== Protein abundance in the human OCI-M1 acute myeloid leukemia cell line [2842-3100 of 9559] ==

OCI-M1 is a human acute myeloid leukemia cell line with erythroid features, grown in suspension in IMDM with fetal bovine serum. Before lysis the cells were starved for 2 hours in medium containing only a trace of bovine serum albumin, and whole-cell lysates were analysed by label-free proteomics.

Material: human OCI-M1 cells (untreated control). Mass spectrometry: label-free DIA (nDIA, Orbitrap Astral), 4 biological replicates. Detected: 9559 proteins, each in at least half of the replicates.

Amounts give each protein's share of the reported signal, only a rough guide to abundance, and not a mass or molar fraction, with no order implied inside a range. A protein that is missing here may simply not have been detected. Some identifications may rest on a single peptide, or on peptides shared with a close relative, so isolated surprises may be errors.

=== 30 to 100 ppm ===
Acyl-coenzyme A thioesterase 9, mitochondrial (ACOT9); Long-chain-fatty-acid--CoA ligase 1 (ACSL1); Long-chain-fatty-acid--CoA ligase 5 (ACSL5); Acetyl-coenzyme A synthetase, cytoplasmic (ACSS2); Arf-GAP domain and FG repeat-containing protein 1 (AGFG1); Allograft inflammatory factor 1 (AIF1); A-kinase anchor protein 8 (AKAP8); Proline-rich AKT1 substrate 1 (AKT1S1); Aldehyde dehydrogenase family 3 member A2 (ALDH3A2); Anaphase-promoting complex subunit 4 (ANAPC4); Ankyrin repeat and KH domain-containing protein 1 (ANKHD1); AP-2 complex subunit alpha-2 (AP2A2); DNA dC->dU-editing enzyme APOBEC-3C (APOBEC3C).
MICOS complex subunit MIC27 (APOOL); Actin-related protein 2/3 complex subunit 1A (ARPC1A); Activating signal cointegrator 1 complex subunit 3 (ASCC3); Histone chaperone ASF1B (ASF1B); Cyclic AMP-dependent transcription factor ATF-1 (ATF1); Plasma membrane calcium-transporting ATPase 1 (ATP2B1); BAR/IMD domain-containing adapter protein 2 (BAIAP2); B-cell lymphoma/leukemia 10 (BCL10); Bcl-2-like protein 1 (BCL2L1); TATA-binding protein-associated factor 172 (BTAF1); UPF0696 protein C11orf68 (C11orf68); Leydig cell tumor 10 kDa protein homolog (C19orf53); Complement C3 (C3).
UPF0598 protein C8orf82 (C8orf82); Calcium-binding protein 39-like (CAB39L); Calcium/calmodulin-dependent protein kinase type II subunit gamma (CAMK2G); Caveolae-associated protein 2 (CAVIN2); Chromobox protein homolog 1 (CBX1); Coiled-coil domain-containing protein 12 (CCDC12); Mitochondrial potassium channel (CCDC51); Translation initiation factor eIF2 assembly protein (CDC123); Cell division cycle protein 20 homolog (CDC20); Cyclin-dependent kinase 12 (CDK12); Cyclin-dependent kinase 16 (CDK16); Cyclic GMP-AMP synthase (CGAS); Chromatin assembly factor 1 subunit B (CHAF1B).
Charged multivesicular body protein 3 (CHMP3); Charged multivesicular body protein 4a (CHMP4A); Protein CIP2A (CIP2A); ATP-dependent Clp protease proteolytic subunit, mitochondrial (CLPP); Conserved oligomeric Golgi complex subunit 7 (COG7); COMM domain-containing protein 3 (COMMD3); 2-methoxy-6-polyprenyl-1,4-benzoquinol methylase, mitochondrial (COQ5); Cytochrome c oxidase subunit 7A2-like, mitochondrial (COX7A2L); Carnitine O-palmitoyltransferase 2, mitochondrial (CPT2); Crooked neck-like protein 1 (CRNKL1); Cartilage-associated protein (CRTAP); Pre-mRNA-splicing factor CWC22 homolog (CWC22); Dynactin subunit 5 (DCTN5).
ATP-dependent RNA helicase DDX24 (DDX24); ATP-dependent DNA helicase DDX31 (DDX31); Density-regulated protein (DENR); Decreased expression in renal and prostate cancer protein (DERPC); Pre-mRNA-splicing factor ATP-dependent RNA helicase DHX16 (DHX16); ATP-dependent DNA/RNA helicase DHX36 (DHX36); Pre-mRNA-splicing factor ATP-dependent RNA helicase PRP16 (DHX38); Distal membrane-arm assembly complex protein 1 (DMAC1); DnaJ homolog subfamily C member 2 (DNAJC2); Deoxyribonuclease-2-alpha (DNASE2); Diphthine methyl ester synthase (DPH5); Enhancer of mRNA-decapping protein 3 (EDC3); Selenocysteine-specific elongation factor (EEFSEC).
Epithelial membrane protein 3 (EMP3); Protein 4.1 (EPB41); Eosinophil peroxidase (EPX); Ergosterol biosynthetic protein 28 homolog (ERG28); ESF1 homolog (ESF1); Protein phosphatase EYA3 (EYA3); Protein FAM91A1 (FAM91A1); UDP-glucose 4-epimerase (GALE); Transcriptional repressor p66-alpha (GATAD2A); Lysosomal acid glucosylceramidase (GBA1); Guanylate-binding protein 5 (GBP5); Glycolipid transfer protein (GLTP); Glutamine synthetase (GLUL).
GEM-interacting protein (GMIP); Guanine nucleotide-binding protein subunit alpha-13 (GNA13); Guanine nucleotide-binding protein G(I)/G(S)/G(O) subunit gamma-5 (GNG5); Prosaposin receptor GPR37 (GPR37); GRB2-related adapter protein 2 (GRAP2); Beta-adrenergic receptor kinase 1 (GRK2); TFIIA-alpha and beta-like factor (GTF2A1L); General transcription factor IIE subunit 1 (GTF2E1); Histone H3.3 (H3-3A); HCLS1-associated protein X-1 (HAX1); Protein deacetylase HDAC6 (HDAC6); Heme-binding protein 1 (HEBP1); Lymphoid-specific helicase (HELLS).
Probable E3 ubiquitin-protein ligase HERC1 (HERC1); HLA class II histocompatibility antigen, DRB1 beta chain (HLA-DRB1); 4-hydroxyphenylpyruvate dioxygenase-like protein (HPDL); Putative heat shock protein HSP 90-beta 4 (HSP90AB4P); 17S U2 SnRNP complex component HTATSF1 (HTATSF1); Serine protease HTRA2, mitochondrial (HTRA2); Intercellular adhesion molecule 1 (ICAM1); Intercellular adhesion molecule 3 (ICAM3); Inosine-5'-monophosphate dehydrogenase 1 (IMPDH1); Integrator complex subunit 7 (INTS7); Inositol 1,4,5-trisphosphate-gated calcium channel ITPR2 (ITPR2); Protein IWS1 homolog (IWS1); Lysine-specific demethylase 2A (KDM2A).
Kell blood group glycoprotein (KEL); Kinesin-like protein KIF22 (KIF22); Kinesin light chain 4 (KLC4); Importin subunit alpha-5 (KPNA1); Importin subunit alpha-3 (KPNA4); Importin subunit alpha-6 (KPNA5); La-related protein 7 (LARP7); Leucine--tRNA ligase, mitochondrial (LARS2); Lipid droplet-associated hydrolase (LDAH); Protein lin-7 homolog C (LIN7C); Protein LLP homolog (LLPH); Alpha-mannosidase 2C1 (MAN2C1); Microtubule-associated protein 1S (MAP1S).
Acyl-coenzyme A thioesterase MBLAC2 (MBLAC2); Malonyl-CoA-acyl carrier protein transacylase, mitochondrial (MCAT); Mediator of RNA polymerase II transcription subunit 20 (MED20); Mediator of RNA polymerase II transcription subunit 23 (MED23); RNA N(6)-adenosine-methyltransferase METTL16 (METTL16); Mitochondrial fission factor (MFF); Alpha-1,3-mannosyl-glycoprotein 2-beta-N-acetylglucosaminyltransferase (MGAT1); Alpha-1,6-mannosyl-glycoprotein 2-beta-N-acetylglucosaminyltransferase (MGAT2); ER membrane protein complex subunit 5 (MMGT1); Mortality factor 4-like protein 1 (MORF4L1); Large ribosomal subunit protein uL2m (MRPL2); Small ribosomal subunit protein bS6m (MRPS6); Protein misato homolog 1 (MSTO1).
Diphosphomevalonate decarboxylase (MVD); E3 ubiquitin-protein ligase MYCBP2 (MYCBP2); Unconventional myosin-Ic (MYO1C); Nibrin (NBN); Nck-associated protein 1 (NCKAP1); Kinetochore protein NDC80 homolog (NDC80); Protein NDRG2 (NDRG2); Protein arginine methyltransferase NDUFAF7, mitochondrial (NDUFAF7); Nectin-2 (NECTIN2); Negative elongation factor A (NELFA); Nuclear factor NF-kappa-B p100 subunit (NFKB2); Deaminated glutathione amidase (NIT1); Nucleoside diphosphate kinase 3 (NME3).
N-myc-interactor (NMI); Nucleolar protein 10 (NOL10); Nucleolar protein 14 (NOP14); Cytosolic Fe-S cluster assembly factor NUBP1 (NUBP1); Origin recognition complex subunit 2 (ORC2); Origin recognition complex subunit 3 (ORC3); Origin recognition complex subunit 5 (ORC5); Partitioning defective 6 homolog gamma (PARD6G); Pre-B-cell leukemia transcription factor-interacting protein 1 (PBXIP1); Pyruvate carboxylase, mitochondrial (PC); Phosducin-like protein (PDCL); Sister chromatid cohesion protein PDS5 homolog B (PDS5B); PDZ domain-containing protein 8 (PDZD8).
Peroxisomal biogenesis factor 19 (PEX19); Peroxisomal biogenesis factor 3 (PEX3); Phosphatidylinositol 3-kinase catalytic subunit type 3 (PIK3C3); 1-phosphatidylinositol 4,5-bisphosphate phosphodiesterase beta-3 (PLCB3); Plasminogen receptor (KT) (PLGRKT); Serine/threonine-protein kinase PLK1 (PLK1); DNA polymerase epsilon subunit 3 (POLE3); DNA-directed RNA polymerase I subunit RPA2 (POLR1B); DNA-directed RNA polymerases I, II, and III subunit RPABC2 (POLR2F); DNA-directed RNA polymerase, mitochondrial (POLRMT); Ribonuclease P protein subunit p20 (POP7); RING-type E3 ubiquitin-protein ligase PPIL2 (PPIL2); Peptidyl-prolyl cis-trans isomerase-like 3 (PPIL3).
Protein phosphatase 1B (PPM1B); Protoporphyrinogen oxidase (PPOX); PRA1 family protein 2 (PRAF2); Guanine nucleotide-exchange factor SEC12 (PREB); 5'-AMP-activated protein kinase catalytic subunit alpha-2 (PRKAA2); 5'-AMP-activated protein kinase subunit beta-1 (PRKAB1); Protein kinase C beta type (PRKCB); Protein kinase C delta type (PRKCD); Pre-mRNA-splicing factor 38A (PRPF38A); Tyrosine-protein phosphatase non-receptor type 23 (PTPN23); Pseudouridylate synthase 7 homolog (PUS7); Partner of Y14 and mago (PYM1); Ras-related protein Rab-6D (RAB6D).
Rab GTPase-binding effector protein 1 (RABEP1); Rac GTPase-activating protein 1 (RACGAP1); Probable arginine--tRNA ligase, mitochondrial (RARS2); RNA-binding protein 27 (RBM27); Retinol dehydrogenase 14 (RDH14); Regulator of G-protein signaling 10 (RGS10); Active regulator of SIRT1 (RPS19BP1); Ras-related GTP-binding protein B (RRAGB); Sterile alpha motif domain-containing protein 1 (SAMD1); Protein strawberry notch homolog 1 (SBNO1); Secretory carrier-associated membrane protein 2 (SCAMP2); Retinoid-inducible serine carboxypeptidase (SCPEP1); Succinate dehydrogenase cytochrome b560 subunit, mitochondrial (SDHC).
Signal peptidase complex catalytic subunit SEC11C (SEC11C); Protein transport protein Sec24B (SEC24B); Paired amphipathic helix protein Sin3a (SIN3A); Superkiller complex protein 3 (SKIC3); SLAIN motif-containing protein 2 (SLAIN2); Long-chain fatty acid transport protein 2 (SLC27A2); Long-chain fatty acid transport protein 4 (SLC27A4); Choline transporter-like protein 2 (SLC44A2); SWI/SNF-related matrix-associated actin-dependent regulator of chromatin subfamily E member 1 (SMARCE1); U1 small nuclear ribonucleoprotein C (SNRPC); Sorting nexin-27 (SNX27); Sperm-associated antigen 5 (SPAG5); Maspardin (SPG21).
Transcription factor PU.1 (SPI1); 28S rRNA (uridine-N(3))-methyltransferase (SPOUT1); Spectrin beta chain, non-erythrocytic 1 (SPTBN1); Squalene monooxygenase (SQLE); Signal transducer and activator of transcription 6 (STAT6); Metalloreductase STEAP3 (STEAP3); Stimulator of interferon genes protein (STING1); Striatin-3 (STRN3); Surfeit locus protein 1 (SURF1); E3 ubiquitin-protein ligase synoviolin (SYVN1); Transforming acidic coiled-coil-containing protein 1 (TACC1); Phosphatidate cytidylyltransferase, mitochondrial (TAMM41); Serine/threonine-protein kinase TAO3 (TAOK3).
F-box-like/WD repeat-containing protein TBL1X (TBL1X); Telomere length regulation protein TEL2 homolog (TELO2); Telomeric repeat-binding factor 2-interacting protein 1 (TERF2IP); THO complex subunit 5 (THOC5); Mitochondrial import inner membrane translocase subunit Tim17-B (TIMM17B); Tight junction protein 2 (TJP2); Triokinase/FMN cyclase (TKFC); Transketolase-like protein 2 (TKTL2); Transducin-like enhancer protein 1 (TLE1); Transmembrane protein 11, mitochondrial (TMEM11); Protein kish-A (TMEM167A); Transmembrane protein 256 (TMEM256); Cell cycle control protein 50A (TMEM30A).
Tonsoku-like protein (TONSL); Torsin-1A (TOR1A); EKC/KEOPS complex subunit TPRKB (TPRKB); Translocating chain-associated membrane protein 1 (TRAM1); Trafficking protein particle complex subunit 5 (TRAPPC5); Pseudouridylate synthase TRUB1 (TRUB1); TSC22 domain family protein 1 (TSC22D1); Dual specificity protein kinase TTK (TTK); Gamma-tubulin complex component 3 (TUBGCP3); Ubiquitin-conjugating enzyme E2 G2 (UBE2G2); Ubiquitin-conjugating enzyme E2 S (UBE2S); Ubiquitin-protein ligase E3A (UBE3A); UBX domain-containing protein 7 (UBXN7).
Ufm1-specific protease 2 (UFSP2); Ubiquitin carboxyl-terminal hydrolase 8 (USP8); U3 small nucleolar RNA-associated protein 6 homolog (UTP6); Vacuolar protein sorting-associated protein 52 homolog (VPS52); WW domain-containing adapter protein with coiled-coil (WAC); WASH complex subunit 4 (WASHC4); tRNA (34-2'-O)-methyltransferase regulator WDR6 (WDR6); Protein YIF1B (YIF1B); Protein YIPF4 (YIPF4); Threonylcarbamoyl-AMP synthase (YRDC); Zinc finger protein 593 (ZNF593); Zinc finger protein 706 (ZNF706).